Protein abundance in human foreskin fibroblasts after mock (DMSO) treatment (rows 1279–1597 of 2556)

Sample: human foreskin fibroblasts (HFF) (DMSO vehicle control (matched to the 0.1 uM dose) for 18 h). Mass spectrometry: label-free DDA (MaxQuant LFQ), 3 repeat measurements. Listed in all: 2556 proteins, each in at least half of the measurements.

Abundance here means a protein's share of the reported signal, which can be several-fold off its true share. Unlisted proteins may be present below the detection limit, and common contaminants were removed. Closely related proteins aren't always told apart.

rank	gene	protein	amount (%)
1279	MTCH2	Mitochondrial carrier homolog 2	0.012
1280	RIC8A	Chaperone Ric-8A	0.012
1281	SFXN3	Sideroflexin-3	0.012
1282	ITGB5	Integrin beta-5	0.012
1283	PCNP	PEST proteolytic signal-containing nuclear protein	0.012
1284	CERS2	Ceramide synthase 2	0.012
1285	CAPG	Macrophage-capping protein	0.012
1286	MBNL1/MBNL2	Muscleblind-like protein 1	0.012
1287	RPL36AL	Ribosomal protein eL42-like	0.012
1288	ECHS1	Enoyl-CoA hydratase, mitochondrial	0.012
1289	MAP4K4	Mitogen-activated protein kinase kinase kinase kinase 4	0.012
1290	DDAH2	Putative hydrolase DDAH2	0.012
1291	PIP4K2C	Phosphatidylinositol 5-phosphate 4-kinase type-2 gamma	0.012
1292	PSPC1	Paraspeckle component 1	0.012
1293	PPFIBP1	Liprin-beta-1	0.012
1294	ZC3HAV1	Zinc finger CCCH-type antiviral protein 1	0.012
1295	LARS1	Leucine--tRNA ligase, cytoplasmic	0.012
1296	CPSF7	Cleavage and polyadenylation specificity factor subunit 7	0.012
1297	CCDC6	Coiled-coil domain-containing protein 6	0.012
1298	TP53I3	Quinone oxidoreductase PIG3	0.012
1299	COL3A1	Collagen alpha-1(III) chain	0.012
1300	SF3B5	Splicing factor 3B subunit 5	0.012
1301	ABHD14B	Putative protein-lysine deacylase ABHD14B	0.012
1302	GSS	Glutathione synthetase	0.012
1303	RAB18	Ras-related protein Rab-18	0.012
1304	LACTB	Serine beta-lactamase-like protein LACTB, mitochondrial	0.012
1305	SNRPA1	U2 small nuclear ribonucleoprotein A'	0.012
1306	MRPS2	Small ribosomal subunit protein uS2m	0.012
1307	STX12	Syntaxin-12	0.012
1308	CYB5A	Cytochrome b5	0.012
1309	CD109	CD109 antigen	0.012
1310	HK2	Hexokinase-2	0.012
1311	COPS4	COP9 signalosome complex subunit 4	0.012
1312	PPME1	Protein phosphatase methylesterase 1	0.012
1313	TOR1AIP1	Torsin-1A-interacting protein 1	0.011
1314	ITGAV	Integrin alpha-V	0.011
1315	COPS7A	COP9 signalosome complex subunit 7a	0.011
1316	ILVBL	2-hydroxyacyl-CoA lyase 2	0.011
1317	RFTN1	Raftlin	0.011
1318	RRM1	Ribonucleoside-diphosphate reductase large subunit	0.011
1319	PDCD10	Programmed cell death protein 10	0.011
1320	CCDC9	Coiled-coil domain-containing protein 9	0.011
1321	FUBP3	Far upstream element-binding protein 3	0.011
1322	ALDH16A1	Aldehyde dehydrogenase family 16 member A1	0.011
1323	NIPSNAP3A	Protein NipSnap homolog 3A	0.011
1324	CLPTM1	Putative lipid scramblase CLPTM1	0.011
1325	SUMF2	Inactive C-alpha-formylglycine-generating enzyme 2	0.011
1326	ADGRE5	Adhesion G protein-coupled receptor E5	0.011
1327	APPL2	DCC-interacting protein 13-beta	0.011
1328	SLC38A2	Sodium-coupled neutral amino acid symporter 2	0.011
1329	ADD1	Alpha-adducin	0.011
1330	STK24	Serine/threonine-protein kinase 24	0.011
1331	ARFIP1	Arfaptin-1	0.011
1332	PSPH	Phosphoserine phosphatase	0.011
1333	SDHB	Succinate dehydrogenase [ubiquinone] iron-sulfur subunit, mitochondrial	0.011
1334	PREP	Prolyl endopeptidase	0.011
1335	AGFG1	Arf-GAP domain and FG repeat-containing protein 1	0.011
1336	ICAM1	Intercellular adhesion molecule 1	0.011
1337	AP1M1	AP-1 complex subunit mu-1	0.011
1338	SQOR	Sulfide:quinone oxidoreductase, mitochondrial	0.011
1339	SLC25A5	ADP/ATP translocase 2	0.011
1340	VPS26A	Vacuolar protein sorting-associated protein 26A	0.011
1341	ATG5	Autophagy protein 5	0.011
1342	VPS33A	Vacuolar protein sorting-associated protein 33A	0.011
1343	NDUFA4	Cytochrome c oxidase subunit NDUFA4	0.011
1344	MTDH	Protein LYRIC	0.011
1345	GAA	Lysosomal alpha-glucosidase	0.011
1346	ACO1	Cytoplasmic aconitate hydratase	0.011
1347	PCOLCE	Procollagen C-endopeptidase enhancer 1	0.011
1348	RALA	Ras-related protein Ral-A	0.011
1349	VAC14	Protein VAC14 homolog	0.011
1350	NIPSNAP1	Protein NipSnap homolog 1	0.011
1351	CRK	Adapter molecule crk	0.011
1352	NDUFS3	NADH dehydrogenase [ubiquinone] iron-sulfur protein 3, mitochondrial	0.011
1353	SNRPC	U1 small nuclear ribonucleoprotein C	0.011
1354	HGS	Hepatocyte growth factor-regulated tyrosine kinase substrate	0.011
1355	SRRM1	Serine/arginine repetitive matrix protein 1	0.011
1356	EIF4G1	Eukaryotic translation initiation factor 4 gamma 1	0.011
1357	SF3A2	Splicing factor 3A subunit 2	0.011
1358	PRRC2C	Protein PRRC2C	0.011
1359	RAE1	mRNA export factor RAE1	0.011
1360	CCDC124	Coiled-coil domain-containing protein 124	0.011
1361	ZNF207	BUB3-interacting and GLEBS motif-containing protein ZNF207	0.011
1362	ETHE1	Persulfide dioxygenase ETHE1, mitochondrial	0.011
1363	RAB23	Ras-related protein Rab-23	0.011
1364	NSUN2	RNA cytosine C(5)-methyltransferase NSUN2	0.011
1365	H6PD	GDH/6PGL endoplasmic bifunctional protein	0.011
1366	SNRNP70	U1 small nuclear ribonucleoprotein 70 kDa	0.011
1367	NHERF2	Na(+)/H(+) exchange regulatory cofactor NHE-RF2	0.011
1368	CHCHD3	MICOS complex subunit MIC19	0.011
1369	EFHD2	EF-hand domain-containing protein D2	0.011
1370	APEH	Acylamino-acid-releasing enzyme	0.011
1371	CFL2	Cofilin-2	0.011
1372	PYCR1	Pyrroline-5-carboxylate reductase 1, mitochondrial	0.011
1373	SLTM	SAFB-like transcription modulator	0.011
1374	UBA6	Ubiquitin-like modifier-activating enzyme 6	0.011
1375	WDR18	WD repeat-containing protein 18	0.011
1376	SRPRB	Signal recognition particle receptor subunit beta	0.011
1377	CTNNB1	Catenin beta-1	0.011
1378	EHD3	EH domain-containing protein 3	0.011
1379	SRP54	Signal recognition particle subunit SRP54	0.011
1380	BLMH	Bleomycin hydrolase	0.011
1381	EIF1AX/EIF1AY	Eukaryotic translation initiation factor 1A, X-chromosomal	0.011
1382	NDUFA10	NADH dehydrogenase [ubiquinone] 1 alpha subcomplex subunit 10, mitochondrial	0.011
1383	RHOG	Rho-related GTP-binding protein RhoG	0.011
1384	HDAC2	Histone deacetylase 2	0.011
1385	UBA5	Ubiquitin-like modifier-activating enzyme 5	0.011
1386	SRP68	Signal recognition particle subunit SRP68	0.011
1387	RANBP3	Ran-binding protein 3	0.011
1388	LMF2	Lipase maturation factor 2	0.011
1389	ARPP19	cAMP-regulated phosphoprotein 19	0.011
1390	PGM1	Phosphoglucomutase-1	0.011
1391	FKBP7	Peptidyl-prolyl cis-trans isomerase FKBP7	0.011
1392	MTA2	Metastasis-associated protein MTA2	0.011
1393	PITPNA	Phosphatidylinositol transfer protein alpha isoform	0.011
1394	SEC23IP	SEC23-interacting protein	0.011
1395	PDLIM2	PDZ and LIM domain protein 2	0.011
1396	RAB3B	Ras-related protein Rab-3B	0.011
1397	VASN	Vasorin	0.011
1398	SNRNP40	U5 small nuclear ribonucleoprotein 40 kDa protein	0.011
1399	SNAP23	Synaptosomal-associated protein 23	0.011
1400	SPCS2	Signal peptidase complex subunit 2	0.011
1401	SF3A3	Splicing factor 3A subunit 3	0.011
1402	GLOD4	Glyoxalase domain-containing protein 4	0.011
1403	STX7	Syntaxin-7	0.01
1404	SPC24	Kinetochore protein Spc24	0.01
1405	IGF2BP1	Insulin-like growth factor 2 mRNA-binding protein 1	0.01
1406	GDI1	Rab GDP dissociation inhibitor alpha	0.01
1407	VPS25	Vacuolar protein-sorting-associated protein 25	0.01
1408	BZW2	eIF5-mimic protein 1	0.01
1409	ALDH1L1	Cytosolic 10-formyltetrahydrofolate dehydrogenase	0.01
1410	NDUFS8	NADH dehydrogenase [ubiquinone] iron-sulfur protein 8, mitochondrial	0.01
1411	SLC12A4	Solute carrier family 12 member 4	0.01
1412	DDX19A	ATP-dependent RNA helicase DDX19A	0.01
1413	DDX6	Probable ATP-dependent RNA helicase DDX6	0.01
1414	LYPLA1	Acyl-protein thioesterase 1	0.01
1415	CD248	Endosialin	0.01
1416	VPS4A	Vacuolar protein sorting-associated protein 4A	0.01
1417	AGPS	Alkyldihydroxyacetonephosphate synthase, peroxisomal	0.01
1418	RPRD1B	Regulation of nuclear pre-mRNA domain-containing protein 1B	0.01
1419	NCEH1	Neutral cholesterol ester hydrolase 1	0.01
1420	SNX2	Sorting nexin-2	0.01
1421	GPS1	COP9 signalosome complex subunit 1	0.01
1422	ARHGAP17	Rho GTPase-activating protein 17	0.01
1423	ACIN1	Apoptotic chromatin condensation inducer in the nucleus	0.01
1424	EMC1	ER membrane protein complex subunit 1	0.01
1425	HSD17B10	3-hydroxyacyl-CoA dehydrogenase type-2	0.01
1426	SEC11A	Signal peptidase complex catalytic subunit SEC11A	0.01
1427	TRMT112	Multifunctional methyltransferase subunit TRM112-like protein	0.01
1428	MEMO1	Protein MEMO1	0.01
1429	SKIC8	Superkiller complex protein 8	0.01
1430	OCIAD1	OCIA domain-containing protein 1	0.01
1431	COPS3	COP9 signalosome complex subunit 3	0.01
1432	PXDN	Peroxidasin homolog	0.01
1433	PCYT2	Ethanolamine-phosphate cytidylyltransferase	0.01
1434	AIFM1	Apoptosis-inducing factor 1, mitochondrial	0.01
1435	NEK9	Serine/threonine-protein kinase Nek9	0.01
1436	UACA	Uveal autoantigen with coiled-coil domains and ankyrin repeats	0.01
1437	PSME3	Proteasome activator complex subunit 3	0.01
1438	HPRT1	Hypoxanthine-guanine phosphoribosyltransferase	0.01
1439	MTREX	Exosome RNA helicase MTR4	0.01
1440	PDE5A	cGMP-specific 3',5'-cyclic phosphodiesterase	0.01
1441	CAP2	Adenylyl cyclase-associated protein 2	0.01
1442	HMOX1	Heme oxygenase 1	0.01
1443	SRP9	Signal recognition particle 9 kDa protein	0.01
1444	FAF2	FAS-associated factor 2	0.01
1445	ARF6	ADP-ribosylation factor 6	0.01
1446	IDH3A	Isocitrate dehydrogenase [NAD] subunit alpha, mitochondrial	0.01
1447	RBPMS	RNA-binding protein with multiple splicing	0.01
1448	SCRN1	Secernin-1	0.01
1449	PPIH	Peptidyl-prolyl cis-trans isomerase H	0.0099
1450	LUC7L3	Luc7-like protein 3	0.0099
1451	STX5	Syntaxin-5	0.0099
1452	KPNA1	Importin subunit alpha-5	0.0099
1453	BRK1	Protein BRICK1	0.0099
1454	TPR	Nucleoprotein TPR	0.0099
1455	MCM6	DNA replication licensing factor MCM6	0.0099
1456	ACBD3	Golgi resident protein GCP60	0.0098
1457	NDUFA5	NADH dehydrogenase [ubiquinone] 1 alpha subcomplex subunit 5	0.0098
1458	ATP6V1H	V-type proton ATPase subunit H	0.0098
1459	ATP6V1G1	V-type proton ATPase subunit G 1	0.0098
1460	ATP6AP1	V-type proton ATPase subunit S1	0.0098
1461	BAG6	Large proline-rich protein BAG6	0.0097
1462	PTGR1	Prostaglandin reductase 1	0.0097
1463	TST	Thiosulfate sulfurtransferase	0.0097
1464	PES1	Pescadillo homolog	0.0097
1465	CHORDC1	Cysteine and histidine-rich domain-containing protein 1	0.0097
1466	COPS5	COP9 signalosome complex subunit 5	0.0097
1467	TYMP	Thymidine phosphorylase	0.0097
1468	IGF2R	Cation-independent mannose-6-phosphate receptor	0.0097
1469	MPST	3-mercaptopyruvate sulfurtransferase	0.0097
1470	PSMB8	Proteasome subunit beta type-8	0.0097
1471	ADNP	Activity-dependent neuroprotector homeobox protein	0.0097
1472	IMPA1	Inositol monophosphatase 1	0.0096
1473	LONP1	Lon protease homolog, mitochondrial	0.0096
1474	CZIB	CXXC motif containing zinc binding protein	0.0096
1475	ZC3H15	Zinc finger CCCH domain-containing protein 15	0.0096
1476	SPTLC1	Serine palmitoyltransferase 1	0.0096
1477	P3H4	Endoplasmic reticulum protein SC65	0.0096
1478	TOR1AIP2	Torsin-1A-interacting protein 2	0.0096
1479	HBS1L	HBS1-like protein	0.0096
1480	PFDN5	Prefoldin subunit 5	0.0096
1481	PRRC2A	Protein PRRC2A	0.0096
1482	VBP1	Prefoldin subunit 3	0.0096
1483	SFXN1	Sideroflexin-1	0.0096
1484	NPLOC4	Nuclear protein localization protein 4 homolog	0.0095
1485	TBCD	Tubulin-specific chaperone D	0.0095
1486	CYBRD1	Plasma membrane ascorbate-dependent reductase CYBRD1	0.0095
1487	TOM1	Target of Myb1 membrane trafficking protein	0.0095
1488	LUC7L2	Putative RNA-binding protein Luc7-like 2	0.0095
1489	CD9	CD9 antigen	0.0094
1490	HOOK3	Protein Hook homolog 3	0.0094
1491	AFG3L2	Mitochondrial inner membrane m-AAA protease component AFG3L2	0.0094
1492	COL7A1	Collagen alpha-1(VII) chain	0.0094
1493	FAM98A	Protein FAM98A	0.0094
1494	DPP7	Dipeptidyl peptidase 2	0.0094
1495	NSDHL	Sterol-4-alpha-carboxylate 3-dehydrogenase, decarboxylating	0.0094
1496	DTYMK	Thymidylate kinase	0.0094
1497	ASNS	Asparagine synthetase [glutamine-hydrolyzing]	0.0094
1498	EPB41L2	Band 4.1-like protein 2	0.0094
1499	APP	Amyloid-beta precursor protein	0.0093
1500	ARHGEF2	Rho guanine nucleotide exchange factor 2	0.0093
1501	SEC16A	Protein transport protein Sec16A	0.0093
1502	FKBP4	Peptidyl-prolyl cis-trans isomerase FKBP4	0.0093
1503	TCIRG1	V-type proton ATPase 116 kDa subunit a 3	0.0093
1504	UBE2K	Ubiquitin-conjugating enzyme E2 K	0.0093
1505	CAB39	Calcium-binding protein 39	0.0093
1506	ATXN2	Ataxin-2	0.0093
1507	EXOC7	Exocyst complex component 7	0.0093
1508	MAN2B1	Lysosomal alpha-mannosidase	0.0093
1509	P3H3	Prolyl 3-hydroxylase 3	0.0093
1510	ARMCX3	Armadillo repeat-containing X-linked protein 3	0.0093
1511	ARF5	ADP-ribosylation factor 5	0.0093
1512	TXLNA	Alpha-taxilin	0.0093
1513	MPZL1	Myelin protein zero-like protein 1	0.0093
1514	GPD2	Glycerol-3-phosphate dehydrogenase, mitochondrial	0.0093
1515	ACAA1	3-ketoacyl-CoA thiolase, peroxisomal	0.0092
1516	ANTXR1	Anthrax toxin receptor 1	0.0092
1517	SPAG9	C-Jun-amino-terminal kinase-interacting protein 4	0.0092
1518	PPM1F	Protein phosphatase 1F	0.0092
1519	GTF2I	General transcription factor II-I	0.0092
1520	STRN	Striatin	0.0092
1521	U2SURP	U2 snRNP-associated SURP motif-containing protein	0.0092
1522	DOCK7	Dedicator of cytokinesis protein 7	0.0092
1523	SLC25A11	Mitochondrial 2-oxoglutarate/malate carrier protein	0.0092
1524	AP3S1	AP-3 complex subunit sigma-1	0.0092
1525	ATP6V1D	V-type proton ATPase subunit D	0.0092
1526	DYNLT1	Dynein light chain Tctex-type 1	0.0092
1527	ANKRD13A	Ankyrin repeat domain-containing protein 13A	0.0092
1528	U2AF1	Splicing factor U2AF 35 kDa subunit	0.0091
1529	PFDN2	Prefoldin subunit 2	0.0091
1530	GFUS	GDP-L-fucose synthase	0.0091
1531	DUXB	Double homeobox protein B	0.0091
1532	IST1	IST1 homolog	0.0091
1533	GNB2	Guanine nucleotide-binding protein G(I)/G(S)/G(T) subunit beta-2	0.0091
1534	SPCS3	Signal peptidase complex subunit 3	0.0091
1535	MRPL12	Large ribosomal subunit protein bL12m	0.0091
1536	FSTL1	Follistatin-related protein 1	0.0091
1537	MYO1D	Unconventional myosin-Id	0.0091
1538	GNAS	Guanine nucleotide-binding protein G(s) subunit alpha isoforms short	0.0091
1539	SAFB	Scaffold attachment factor B1	0.0091
1540	SEC24C	Protein transport protein Sec24C	0.0091
1541	PFDN6	Prefoldin subunit 6	0.0091
1542	FAH	Fumarylacetoacetase	0.0091
1543	GEMIN5	Gem-associated protein 5	0.009
1544	CYP51A1	Lanosterol 14-alpha demethylase	0.009
1545	RELA	Transcription factor p65	0.009
1546	VTA1	Vacuolar protein sorting-associated protein VTA1 homolog	0.009
1547	CRKL	Crk-like protein	0.009
1548	TNS1	Tensin-1	0.009
1549	SKP1	S-phase kinase-associated protein 1	0.009
1550	RBM25	RNA-binding protein 25	0.0089
1551	RPS4Y1	Small ribosomal subunit protein eS4, Y isoform 1	0.0089
1552	ATP5F1E/ATP5F1EP2	ATP synthase F(1) complex subunit epsilon, mitochondrial	0.0089
1553	XPNPEP1	Xaa-Pro aminopeptidase 1	0.0089
1554	DNAJB1	DnaJ homolog subfamily B member 1	0.0089
1555	SCFD1	Sec1 family domain-containing protein 1	0.0088
1556	AMPD2	AMP deaminase 2	0.0088
1557	LMCD1	LIM and cysteine-rich domains protein 1	0.0088
1558	KRAS	GTPase KRas	0.0088
1559	CPT1A	Carnitine O-palmitoyltransferase 1, liver isoform	0.0088
1560	PTPA	Serine/threonine-protein phosphatase 2A activator	0.0087
1561	SLK	STE20-like serine/threonine-protein kinase	0.0087
1562	TIAL1	Nucleolysin TIAR	0.0087
1563	PRMT5	Protein arginine N-methyltransferase 5	0.0087
1564	VPS45	Vacuolar protein sorting-associated protein 45	0.0087
1565	TOP1	DNA topoisomerase 1	0.0087
1566	RDH11	Retinol dehydrogenase 11	0.0086
1567	METAP2	Methionine aminopeptidase 2	0.0086
1568	SH3KBP1	SH3 domain-containing kinase-binding protein 1	0.0086
1569	DAD1	Dolichyl-diphosphooligosaccharide--protein glycosyltransferase subunit DAD1	0.0086
1570	FABP5	Fatty acid-binding protein 5	0.0086
1571	PPA2	Inorganic pyrophosphatase 2, mitochondrial	0.0086
1572	DHX36	ATP-dependent DNA/RNA helicase DHX36	0.0086
1573	DNAJC3	DnaJ homolog subfamily C member 3	0.0086
1574	YTHDF3	YTH domain-containing family protein 3	0.0086
1575	NAGLU	Alpha-N-acetylglucosaminidase	0.0086
1576	FAM50A	Protein FAM50A	0.0086
1577	LAMC1	Laminin subunit gamma-1	0.0086
1578	NUDT5	ADP-sugar pyrophosphatase	0.0085
1579	NUP58	Nucleoporin p58/p45	0.0085
1580	MGLL	Monoglyceride lipase	0.0085
1581	COX7A2	Cytochrome c oxidase subunit 7A2, mitochondrial	0.0085
1582	TMX1	Thioredoxin-related transmembrane protein 1	0.0085
1583	MAPK3	Mitogen-activated protein kinase 3	0.0085
1584	GOLIM4	Golgi integral membrane protein 4	0.0085
1585	CPSF6	Cleavage and polyadenylation specificity factor subunit 6	0.0085
1586	PRPSAP1	Phosphoribosyl pyrophosphate synthase-associated protein 1	0.0085
1587	FHL3	Four and a half LIM domains protein 3	0.0085
1588	MRPL43	Large ribosomal subunit protein mL43	0.0084
1589	NUP54	Nucleoporin p54	0.0084
1590	PPP1CC	Serine/threonine-protein phosphatase PP1-gamma catalytic subunit	0.0084
1591	LXN	Latexin	0.0084
1592	SPECC1L	Cytospin-A	0.0084
1593	CDC42BPB	Serine/threonine-protein kinase MRCK beta	0.0084
1594	FIP1L1	Pre-mRNA 3'-end-processing factor FIP1	0.0084
1595	CTSK	Cathepsin K	0.0084
1596	CUL4A	Cullin-4A	0.0084
1597	TCEAL3/TCEAL5/TCEAL6	Transcription elongation factor A protein-like 3	0.0084